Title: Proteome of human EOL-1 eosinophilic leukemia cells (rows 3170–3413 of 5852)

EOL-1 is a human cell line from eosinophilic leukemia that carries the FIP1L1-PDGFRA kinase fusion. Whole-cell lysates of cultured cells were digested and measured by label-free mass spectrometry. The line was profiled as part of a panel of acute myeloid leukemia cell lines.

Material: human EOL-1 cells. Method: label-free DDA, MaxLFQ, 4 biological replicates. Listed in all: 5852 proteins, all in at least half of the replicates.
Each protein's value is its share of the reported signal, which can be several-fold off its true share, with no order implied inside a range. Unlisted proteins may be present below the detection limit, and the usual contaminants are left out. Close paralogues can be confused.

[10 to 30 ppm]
gene	protein_name
ABHD11	sn-1-specific diacylglycerol lipase ABHD11
ACAP2	Arf-GAP with coiled-coil, ANK repeat and PH domain-containing protein 2
AGPAT3	1-acyl-sn-glycerol-3-phosphate acyltransferase gamma
ALKBH5	RNA demethylase ALKBH5
ANAPC5	Anaphase-promoting complex subunit 5
ARAF	Serine/threonine-protein kinase A-Raf
ARHGAP30	Rho GTPase-activating protein 30
ARL1	ADP-ribosylation factor-like protein 1
ARRDC1	Arrestin domain-containing protein 1
ASPH	Aspartyl/asparaginyl beta-hydroxylase
ATP5IF1	ATPase inhibitor, mitochondrial
BCAP29	B-cell receptor-associated protein 29
BCR	Breakpoint cluster region protein
BCS1L	Mitochondrial chaperone BCS1
C11orf68	UPF0696 protein C11orf68
C19orf25	UPF0449 protein C19orf25
CASP6	Caspase-6
CBL	E3 ubiquitin-protein ligase CBL
CBX4	E3 SUMO-protein ligase CBX4
CCDC50	Coiled-coil domain-containing protein 50
CD2AP	CD2-associated protein
CDC16	Cell division cycle protein 16 homolog
CDK4	Cyclin-dependent kinase 4
CDK9	Cyclin-dependent kinase 9
CEBPA	CCAAT/enhancer-binding protein alpha
CENPV	Centromere protein V
CEP350	Centrosome-associated protein 350
CHD8	Chromodomain-helicase-DNA-binding protein 8
CHMP1A	Charged multivesicular body protein 1a
CHMP4A	Charged multivesicular body protein 4a
CHRAC1	Chromatin accessibility complex protein 1
CLPTM1L	Lipid scramblase CLPTM1L
COG5	Conserved oligomeric Golgi complex subunit 5
COMMD5	COMM domain-containing protein 5
COPS8	COP9 signalosome complex subunit 8
COQ5	2-methoxy-6-polyprenyl-1,4-benzoquinol methylase, mitochondrial
COX15	Heme A synthase COX15
COX20	Cytochrome c oxidase assembly protein COX20, mitochondrial
CPSF4	Cleavage and polyadenylation specificity factor subunit 4
CRACR2A	EF-hand calcium-binding domain-containing protein 4B
CRLF3	Cytokine receptor-like factor 3
CSNK1D	Casein kinase I isoform delta
CTDSPL2	CTD small phosphatase-like protein 2
CUTC	Copper homeostasis protein cutC homolog
CYB5R4	Cytochrome b5 reductase 4
CYBC1	Cytochrome b-245 chaperone 1
DCTN3	Dynactin subunit 3
DCUN1D5	DCN1-like protein 5
DDHD2	Triacylglycerol hydrolase DDHD2
DDX28	Probable ATP-dependent RNA helicase DDX28
DDX49	Probable ATP-dependent RNA helicase DDX49
DDX59	Probable ATP-dependent RNA helicase DDX59
DENND4A	C-myc promoter-binding protein
DGKA	Diacylglycerol kinase alpha
DMAP1	DNA methyltransferase 1-associated protein 1
DNAJB12	DnaJ homolog subfamily B member 12
DUSP23	Dual specificity protein phosphatase 23
EEF2K	Eukaryotic elongation factor 2 kinase
EIF4EBP1	Eukaryotic translation initiation factor 4E-binding protein 1
ERAP2	Endoplasmic reticulum aminopeptidase 2
EXOSC3	Exosome complex component RRP40
EXOSC5	Exosome complex component RRP46
EZH2	Histone-lysine N-methyltransferase EZH2
FADD	FAS-associated death domain protein
FAM98A	Protein FAM98A
FIS1	Mitochondrial fission 1 protein
FLAD1	FAD synthase
FOXRED1	FAD-dependent oxidoreductase domain-containing protein 1
FXR2	RNA-binding protein FXR2
GABARAP	Gamma-aminobutyric acid receptor-associated protein
GABPB1	GA-binding protein subunit beta-1
GADD45GIP1	Large ribosomal subunit protein mL64
GATD1	Glutamine amidotransferase-like class 1 domain-containing protein 1
GGA2	ADP-ribosylation factor-binding protein GGA2
GOSR1	Golgi SNAP receptor complex member 1
GRK6	G protein-coupled receptor kinase 6
GSDMD	Gasdermin-D
GTF3C3	General transcription factor 3C polypeptide 3
HARS2	Histidine--tRNA ligase, mitochondrial
HMG20A	High mobility group protein 20A
IFI30	Gamma-interferon-inducible lysosomal thiol reductase
IMP4	U3 small nucleolar ribonucleoprotein protein IMP4
INSR	Insulin receptor
INTS14	Integrator complex subunit 14
IRAK3	Interleukin-1 receptor-associated kinase 3
ISCU	Iron-sulfur cluster assembly enzyme ISCU
ITCH	E3 ubiquitin-protein ligase Itchy homolog
ITGA5	Integrin alpha-5
ITGA6	Integrin alpha-6
ITSN2	Intersectin-2
JUND	Transcription factor JunD
KAT7	Histone acetyltransferase KAT7
KDM2A	Lysine-specific demethylase 2A
KHNYN	Protein KHNYN
KIAA0930	Uncharacterized protein KIAA0930
KIAA1143	Uncharacterized protein KIAA1143
KIN	DNA/RNA-binding protein KIN17
KMT2A	Histone-lysine N-methyltransferase 2A
KMT2D	Histone-lysine N-methyltransferase 2D
KNOP1	Lysine-rich nucleolar protein 1
KTI12	Protein KTI12 homolog
LEMD3	Inner nuclear membrane protein Man1
LIMD1	LIM domain-containing protein 1
LSM1	U6 snRNA-associated Sm-like protein LSm1
LSS	Lanosterol synthase
LYST	Lysosomal-trafficking regulator
LZIC	Protein LZIC
MAEA	E3 ubiquitin-protein transferase MAEA
MAFG	Transcription factor MafG
MAGED2	Melanoma-associated antigen D2
MARS2	Methionine--tRNA ligase, mitochondrial
MATK	Megakaryocyte-associated tyrosine-protein kinase
MAZ	Myc-associated zinc finger protein
MECP2	Methyl-CpG-binding protein 2
MED12	Mediator of RNA polymerase II transcription subunit 12
MLC1	Membrane protein MLC1
MLLT1	Protein ENL
MOB3A	MOB kinase activator 3A
MPC1	Mitochondrial pyruvate carrier 1
MPI	Mannose-6-phosphate isomerase
MRPL10	Large ribosomal subunit protein uL10m
MRPL23	Large ribosomal subunit protein uL23m
MRPS15	Small ribosomal subunit protein uS15m
MRPS17	Small ribosomal subunit protein uS17m
MSH3	DNA mismatch repair protein Msh3
MSTO1	Protein misato homolog 1
MT-CYB	Cytochrome b
MT-ND4	NADH-ubiquinone oxidoreductase chain 4
MTM1	Myotubularin
MYLK	Myosin light chain kinase, smooth muscle
NADSYN1	Glutamine-dependent NAD(+) synthetase
NDUFA12	NADH dehydrogenase [ubiquinone] 1 alpha subcomplex subunit 12
NDUFAF1	Complex I intermediate-associated protein 30, mitochondrial
NECAP2	Adaptin ear-binding coat-associated protein 2
NEK7	Serine/threonine-protein kinase Nek7
NFYC	Nuclear transcription factor Y subunit gamma
NHLRC2	NHL repeat-containing protein 2
NSMAF	Protein FAN
NUDT19	Acyl-coenzyme A diphosphatase NUDT19
OFD1	Centriole and centriolar satellite protein OFD1
PAAF1	Proteasomal ATPase-associated factor 1
PAK1	Serine/threonine-protein kinase PAK 1
PAN3	PAN2-PAN3 deadenylation complex subunit PAN3
PANK4	4'-phosphopantetheine phosphatase
PARP14	Protein mono-ADP-ribosyltransferase PARP14
PAXX	Protein PAXX
PC	Pyruvate carboxylase, mitochondrial
PCBD1	Pterin-4-alpha-carbinolamine dehydratase
PCCA	Propionyl-CoA carboxylase alpha chain, mitochondrial
PCLAF	PCNA-associated factor
PDK1	[Pyruvate dehydrogenase (acetyl-transferring)] kinase isozyme 1, mitochondrial
PDP1	[Pyruvate dehydrogenase [acetyl-transferring]]-phosphatase 1, mitochondrial
PEF1	Peflin
PIH1D1	PIH1 domain-containing protein 1
PLAUR	Urokinase plasminogen activator surface receptor
PLIN2	Perilipin-2
POLR2D	DNA-directed RNA polymerase II subunit RPB4
POLR2J/POLR2J2/POLR2J3	DNA-directed RNA polymerase II subunit RPB11-a
PPIL2	RING-type E3 ubiquitin-protein ligase PPIL2
PPIL3	Peptidyl-prolyl cis-trans isomerase-like 3
PPP2R5C	Serine/threonine-protein phosphatase 2A 56 kDa regulatory subunit gamma isoform
PPP4R1	Serine/threonine-protein phosphatase 4 regulatory subunit 1
PRMT3	Protein arginine N-methyltransferase 3
PYCR1	Pyrroline-5-carboxylate reductase 1, mitochondrial
PYCR3	Pyrroline-5-carboxylate reductase 3
QTRT1	Queuine tRNA-ribosyltransferase catalytic subunit 1
QTRT2	Queuine tRNA-ribosyltransferase accessory subunit 2
RAB9A	Ras-related protein Rab-9A
RALBP1	RalA-binding protein 1
RASA3	Ras GTPase-activating protein 3
RBM33	RNA-binding protein 33
RBM5	RNA-binding protein 5
RBPJ	Recombining binding protein suppressor of hairless
RDH11	Retinol dehydrogenase 11
RDH13	Retinol dehydrogenase 13
RFT1	Man(5)GlcNAc(2)-PP-dolichol translocation protein RFT1
RHOT1	Mitochondrial Rho GTPase 1
RIOX1	Ribosomal oxygenase 1
RIOX2	Ribosomal oxygenase 2
RIPK1	Receptor-interacting serine/threonine-protein kinase 1
RMND1	Required for meiotic nuclear division protein 1 homolog
RNASE3	Eosinophil cationic protein
RNF113A	E3 ubiquitin-protein ligase RNF113A
RNF181	E3 ubiquitin-protein ligase RNF181
RPIA	Ribose-5-phosphate isomerase
RRP15	RRP15-like protein
RSBN1L	Lysine-specific demethylase RSBN1L
RWDD1	RWD domain-containing protein 1
SAP30BP	SAP30-binding protein
SCAF1	Splicing factor, arginine/serine-rich 19
SCLY	Selenocysteine lyase
SFXN4	Sideroflexin-4
SH3GLB2	Endophilin-B2
SHKBP1	SH3KBP1-binding protein 1
SLAIN2	SLAIN motif-containing protein 2
SLC25A22	Mitochondrial glutamate carrier 1
SLU7	Pre-mRNA-splicing factor SLU7
SMC5	Structural maintenance of chromosomes protein 5
SNAPIN	SNARE-associated protein Snapin
SNX17	Sorting nexin-17
SPC25	Kinetochore protein Spc25
STX18	Syntaxin-18
SYNGR2	Synaptogyrin-2
TBC1D13	TBC1 domain family member 13
TBC1D23	TBC1 domain family member 23
TBC1D2B	TBC1 domain family member 2B
TBC1D9B	TBC1 domain family member 9B
TBK1	Serine/threonine-protein kinase TBK1
TESC	Calcineurin B homologous protein 3
TFB2M	Dimethyladenosine transferase 2, mitochondrial
TIMELESS	Protein timeless homolog
TIMM10	Mitochondrial import inner membrane translocase subunit Tim10
TIMMDC1	Complex I assembly factor TIMMDC1, mitochondrial
TLN2	Talin-2
TM9SF4	Transmembrane 9 superfamily member 4
TMEM165	Putative divalent cation/proton antiporter TMEM165
TMEM70	Transmembrane protein 70, mitochondrial
TOLLIP	Toll-interacting protein
TOPBP1	DNA topoisomerase 2-binding protein 1
TPRKB	EKC/KEOPS complex subunit TPRKB
TRAF3IP3	TRAF3-interacting JNK-activating modulator
TRAM1	Translocating chain-associated membrane protein 1
TRAPPC5	Trafficking protein particle complex subunit 5
TRIM24	Transcription intermediary factor 1-alpha
TRMT61A	tRNA (adenine(58)-N(1))-methyltransferase catalytic subunit TRMT61A
TTC27	Tetratricopeptide repeat protein 27
TTC4	Tetratricopeptide repeat protein 4
TUBB4A	Tubulin beta-4A chain
UBE2L6	Ubiquitin/ISG15-conjugating enzyme E2 L6
UBE2T	Ubiquitin-conjugating enzyme E2 T
UBL4A	Ubiquitin-like protein 4A
UBR2	E3 ubiquitin-protein ligase UBR2
UHRF2	E3 ubiquitin-protein ligase UHRF2
UQCC1	Ubiquinol-cytochrome c reductase complex assembly factor 1
URI1	Unconventional prefoldin RPB5 interactor 1
VKORC1	Vitamin K epoxide reductase complex subunit 1
WDR48	WD repeat-containing protein 48
XPO6	Exportin-6
YTHDC2	3'-5' RNA helicase YTHDC2
ZFP36L2	mRNA decay activator protein ZFP36L2
ZMYM2	Zinc finger MYM-type protein 2
ZNF330	Zinc finger protein 330
ZNF622	Cytoplasmic 60S subunit biogenesis factor ZNF622
ZNG1B	Zinc-regulated GTPase metalloprotein activator 1B